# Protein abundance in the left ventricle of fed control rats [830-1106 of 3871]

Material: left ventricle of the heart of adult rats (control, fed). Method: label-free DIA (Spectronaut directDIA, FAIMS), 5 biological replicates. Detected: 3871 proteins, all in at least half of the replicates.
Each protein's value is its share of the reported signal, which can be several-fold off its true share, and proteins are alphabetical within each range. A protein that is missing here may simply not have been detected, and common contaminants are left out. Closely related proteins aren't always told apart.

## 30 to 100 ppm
symbol	description
A0A0G2JZC3	
A0A0G2K290	
Aamdc	Mth938 domain-containing protein
Abcb6	ATP-binding cassette sub-family B member 6
Abhd11	sn-1-specific diacylglycerol lipase ABHD11
Acacb	acetyl-CoA carboxylase
Acadsb	Short/branched chain specific acyl-CoA dehydrogenase, mitochondrial
Acp1	Low molecular weight phosphotyrosine protein phosphatase
Acsf3	Acyl-CoA synthetase family member 3
Acsl6	Long-chain-fatty-acid--CoA ligase 6
Actr1a	Alpha-centractin
Actr2	Actin-related protein 2
Adk	Adenosine kinase
Agk	Acylglycerol kinase, mitochondrial
Akr1b7	Aldo-keto reductase family 1, member B7
Akr1c9	3-alpha-hydroxysteroid dehydrogenase
Akr7a2	Aflatoxin B1 aldehyde reductase member 2
Alad	Delta-aminolevulinic acid dehydratase
Anxa4	Annexin A4
Aoc3	Amine oxidase [copper-containing] 3
Ap2b1	AP-2 complex subunit beta
Apoc1	Apolipoprotein C-I
Arl6ip5	PRA1 family protein 3
Arl8b	ADP-ribosylation factor-like protein 8B
Armt1	Damage-control phosphatase ARMT1
Arpc2	Actin-related protein 2/3 complex subunit 2
Arpc3	Actin-related protein 2/3 complex subunit 3
Asah1	Acid ceramidase
Asmtl	Acetylserotonin O-methyltransferase-like
B1WBY5	
B2m	Beta-2-microglobulin
Banf1	Barrier-to-autointegration factor
Bgn	Biglycan
Blvra	Biliverdin reductase A
Bphl	Biphenyl hydrolase-like (Serine hydrolase)
Bpnt1	3'(2'),5'-bisphosphate nucleotidase 1
C4	Complement C4
C9	Complement component C9
Cand1	Cullin-associated NEDD8-dissociated protein 1
Cand2	Cullin-associated NEDD8-dissociated protein 2
Ccdc51	Mitochondrial potassium channel
Cct6a	T-complex protein 1 subunit zeta
Cct6b	Chaperonin containing TCP1 subunit 6B
Cdc37	Hsp90 co-chaperone Cdc37
Ces1c	Carboxylesterase 1C
Cfh	Complement factor H
Clic1	Chloride intracellular channel protein 1
Clpb	Mitochondrial disaggregase
Cluh	Clustered mitochondria protein homolog
Col1a2	Collagen alpha-2(I) chain
Copa	Coatomer subunit alpha
Coq10a	Coenzyme Q-binding protein COQ10 homolog B, mitochondrial
Coro6	Coronin-6
Cpne3	Copine 3
Crk	Adapter molecule crk
Cryl1	Lambda-crystallin homolog
Cse1l	Exportin-2
Ctbp1	C-terminal-binding protein 1
Ctsc	Dipeptidyl peptidase 1
Cul4a	Cullin-4A
Cul5	Cullin-5
Cyb5a	Cytochrome b5
Cygb	Cytoglobin
D2hgdh	D-2-hydroxyglutarate dehydrogenase, mitochondrial
D3ZNQ6	
D3ZP47	
D3ZSL2	
D4ABS5	
Dars1	Aspartate--tRNA ligase, cytoplasmic
Dctn2	Dynactin subunit 2
Ddb1	DNA damage-binding protein 1
Diablo	Diablo IAP-binding mitochondrial protein
Dnajb4	DnaJ heat shock protein family (Hsp40) member B4
Dnm2	Dynamin-2
Dpt	Dermatopontin
Dsg2	Desmoglein 2
Dynlrb1	Dynein light chain roadblock-type 1
E9PTR4	
Eif2s1	Eukaryotic translation initiation factor 2 subunit 1
Eif3c	Eukaryotic translation initiation factor 3 subunit C
Eif4a2	Eukaryotic initiation factor 4A-II
Eif4g1	Eukaryotic translation initiation factor 4 gamma 1
Eml1	Echinoderm microtubule-associated protein-like 1
Epha4	receptor protein-tyrosine kinase
Erp29	Endoplasmic reticulum resident protein 29
Ezr	Ezrin
F1LZY6	
F1M265	
F1MAA2	
Farsb	Phenylalanine--tRNA ligase beta subunit
Fbln5	Fibulin-5
Fermt2	FERM domain containing kindlin 2
Fgf1	Fibroblast growth factor 1
Flot2	Flotillin-2
Fus	Fus RNA binding protein
Fxr2	Fxr2 protein
Gars1	Glycine--tRNA ligase
Gbe1	1,4-alpha-glucan branching enzyme
Glrx3	Glutaredoxin-3
Gmpr	GMP reductase 1
Gnai2	Guanine nucleotide-binding protein G(i) subunit alpha-2
Gnas	Guanine nucleotide-binding protein G(s) subunit alpha isoforms XLas
Gpsm1	G-protein-signaling modulator 1
Gpt	Alanine aminotransferase 1
Gsk3b	Glycogen synthase kinase-3 beta
Gsta3	Glutathione S-transferase alpha-3
Gstm1	Glutathione S-transferase Mu 1
Gstz1	Maleylacetoacetate isomerase
H1-0	Histone H1.0
Hccs	Holocytochrome c-type synthase
Hnrnpc	Heterogeneous nuclear ribonucleoprotein C
Hnrnph2	Heterogeneous nuclear ribonucleoprotein H2
Hnrnpm	Heterogeneous nuclear ribonucleoprotein M
Hnrnpr	Heterogeneous nuclear ribonucleoprotein Q
Hspa12b	Heat shock protein family A (Hsp70) member 12B
Hspa1a/Hspa1b	Heat shock 70 kDa protein 1A
Hyou1	Hypoxia up-regulated protein 1
Ilf3	Interleukin enhancer-binding factor 3
Inhca	Inhibitor of carbonic anhydrase
Isca2	Iron-sulfur cluster assembly 2
Isoc1	Isochorismatase domain-containing protein 1
Itih1	Inter-alpha-trypsin inhibitor heavy chain H1
Itih2	Inter-alpha-trypsin inhibitor heavy chain 2
Itih3	Inter-alpha-trypsin inhibitor heavy chain H3
Kars1	Lysine--tRNA ligase
Kng1	Kininogen-1
Kpnb1	Importin subunit beta-1
Kyat1	Kynurenine--oxoglutarate transaminase 1
Lama5	Laminin subunit alpha-5
Lancl1	Glutathione S-transferase LANCL1
Lman2	Lman2 protein
Lmcd1	LIM and cysteine-rich domains protein 1
Lmnb1	Lamin-B1
Lnpep	Leucyl-cystinyl aminopeptidase
LOC134486654	60S ribosomal protein L21
Lpp	Lipoma-preferred partner homolog
Magmas-ps1	Mitochondrial import inner membrane translocase subunit TIM16
Mcee	Methylmalonyl CoA epimerase
Me1	NADP-dependent malic enzyme
Mfap4	Microfibril associated protein 4
Mmab	Metabolism of cobalamin associated B
Mpi	Mannose-6-phosphate isomerase
Mrpl13	Mitochondrial ribosomal protein L13
Mthfd1	C-1-tetrahydrofolate synthase, cytoplasmic
Mug2	Murinoglobulin-2
Mvp	Major vault protein
Myh10	Myosin-10
Myl9	Myosin regulatory light polypeptide 9
Myzap	Myocardial zonula adherens protein
Nap1l4	Nucleosome assembly protein 1-like 4
Nfu1	NFU1 iron-sulfur cluster scaffold homolog, mitochondrial
Nherf2	Na(+)/H(+) exchange regulatory cofactor NHE-RF2
Nid2	Nidogen-2
Nrap	Nebulin-related anchoring protein
Nras	GTPase NRas
Nt5c2	Cytosolic purine 5'-nucleotidase
Nt5e	5'-nucleotidase
Nup155	Nuclear pore complex protein Nup155
O88321	
Orm1	Alpha-1-acid glycoprotein
Otub1	Ubiquitin thioesterase OTUB1
P20762	Ig gamma-2C chain C region
Pa2g4	Proliferation-associated protein 2G4
Pafah1b1	Platelet-activating factor acetylhydrolase IB subunit alpha
Pafah1b2	Platelet-activating factor acetylhydrolase IB subunit alpha2
Palmd	Palmdelphin
Pdcd5	Programmed cell death protein 5
Pdlim7	PDZ and LIM domain protein 7
Pdpr	Pyruvate dehydrogenase phosphatase regulatory subunit, mitochondrial
Pgm2	Phosphoglucomutase 2
Pgrmc2	Membrane-associated progesterone receptor component 2
Phyh	Phytanoyl-CoA dioxygenase, peroxisomal
Pin1	Peptidyl-prolyl cis-trans isomerase
Plaa	Phospholipase A-2-activating protein
Plin4	Perilipin 4
Plpbp	Pyridoxal phosphate homeostasis protein
Pls3	Plastin-3
Pnpo	Pyridoxine-5'-phosphate oxidase
Poldip2	Polymerase delta-interacting protein 2
Popdc2	Popeye domain containing 2
Ppid	Peptidyl-prolyl cis-trans isomerase D
Ppp2r2a	Serine/threonine-protein phosphatase 2A 55 kDa regulatory subunit B alpha isoform
Prkaa2	5'-AMP-activated protein kinase catalytic subunit alpha-2
Prkar2a	cAMP-dependent protein kinase type II-alpha regulatory subunit
Prkcsh	Glucosidase 2 subunit beta
Psma3	Proteasome subunit alpha type-3
Psma6	Proteasome subunit alpha type-6
Psmb1	Proteasome subunit beta type-1
Psmb3	Proteasome subunit beta type-3
Psmb4	Proteasome subunit beta type-4
Psmc1	26S proteasome regulatory subunit 4
Psmc2	26S proteasome regulatory subunit 7
Psmc4	26S proteasome regulatory subunit 6B
Psmc5	26S proteasome regulatory subunit 8
Psmd11	26S proteasome non-ATPase regulatory subunit 11
Psmd13	26S proteasome non-ATPase regulatory subunit 13
Psmd2	26S proteasome non-ATPase regulatory subunit 2
Psmd7	Proteasome 26S subunit, non-ATPase 7
Pter	N-acetyltaurine hydrolase
Ptgr1	Prostaglandin reductase 1
Ptpa	Serine/threonine-protein phosphatase 2A activator
Ptpmt1	Phosphatidylglycerophosphatase and protein-tyrosine phosphatase 1
Rab14	Ras-related protein Rab-14
Rab18	Ras-related protein Rab-18
Ralb	Ras-related protein Ral-B
Rbp4	Retinol-binding protein 4
Reep5	Receptor expression-enhancing protein 5
Rhoa	Transforming protein RhoA
Rhot1	Ras homolog gene family member T1
Rnh1	Ribonuclease inhibitor
Rnpep	Aminopeptidase B
Rpl13a	Large ribosomal subunit protein uL13
Rpl15	Large ribosomal subunit protein eL15
Rpl18a	Large ribosomal subunit protein eL20
Rpl23a	Large ribosomal subunit protein uL23
Rpl34	Large ribosomal subunit protein eL34
Rpl35	Large ribosomal subunit protein uL29
Rpl5	Large ribosomal subunit protein uL18
Rpl9	Large ribosomal subunit protein uL6
Rpn1	Dolichyl-diphosphooligosaccharide--protein glycosyltransferase subunit 1
Rpn2	Dolichyl-diphosphooligosaccharide--protein glycosyltransferase subunit 2
Rps17	Small ribosomal subunit protein eS17
Rps21	Small ribosomal subunit protein eS21
Rps7	Small ribosomal subunit protein eS7
Rsu1	Ras suppressor protein 1
Rtcb	RNA-splicing ligase RtcB homolog
Rtn3	Reticulon-3
Rufy1	RUN and FYVE domain-containing protein 1
Scrn3	Secernin 3
Sec31a	Protein transport protein Sec31A
Serbp1	SERPINE1 mRNA-binding protein 1
Serpinf2	Serpin family F member 2
Sh3bgrl3	SH3 domain-binding glutamic acid-rich-like protein 3
Sh3kbp1	SH3 domain-containing kinase-binding protein 1
Skp1	S-phase kinase-associated protein 1
Slc25a22	Mitochondrial glutamate carrier 1
Slc27a1	Long-chain fatty acid transport protein 1
Slc8a1	Sodium/calcium exchanger 1
Slirp	SRA stem-loop-interacting RNA-binding protein, mitochondrial
Smim20	Small integral membrane protein 20
Smpx	Small muscular protein
Spta1	Spectrin alpha chain, erythrocytic 1
Sri	LOC683667 protein
Srsf1	Serine/arginine-rich splicing factor 1
Srsf2	Serine/arginine-rich splicing factor 2
Srsf3	Serine/arginine-rich splicing factor 3
Srsf7	Serine/arginine-rich splicing factor 7
Ssbp1	Single-stranded DNA-binding protein, mitochondrial
Sspn	Sarcospan
Synpo	Synaptopodin
Taco1	Translational activator of cytochrome c oxidase 1
Tars2	Threonine--tRNA ligase, mitochondrial
Tecr	Very-long-chain enoyl-CoA reductase
Tesc	Calcineurin B homologous protein 3
Tfrc	Transferrin receptor protein 1
Them4	Acyl-coenzyme A thioesterase THEM4
Ticam1	TIR domain-containing adapter molecule 1
Timm50	Mitochondrial import inner membrane translocase subunit TIM50
Timm8b	Mitochondrial import inner membrane translocase subunit Tim8 B
Tkt	Transketolase
Tmed10	Transmembrane emp24 domain-containing protein 10
Tmem143	Transmembrane protein 143
Tmpo	Lamina-associated polypeptide 2, isoform beta
Tomm20	Mitochondrial import receptor subunit TOM20 homolog
Tomm40	Mitochondrial import receptor subunit TOM40 homolog
Tomm70	Mitochondrial import receptor subunit TOM70
Tpm3	Tropomyosin alpha-3 chain
Tpp2	Tripeptidyl-peptidase 2
Tpt1	Translationally-controlled tumor protein
Tsfm	Elongation factor Ts, mitochondrial
Ube2k	Ubiquitin-conjugating enzyme E2K
Usp14	Ubiquitin carboxyl-terminal hydrolase
Vat1	Synaptic vesicle membrane protein VAT-1 homolog
Vps25	Vacuolar protein-sorting-associated protein 25
Vps26a	Vacuolar protein sorting-associated protein 26A
Vps29	Vacuolar protein sorting-associated protein 29
Yes1	Tyrosine-protein kinase Yes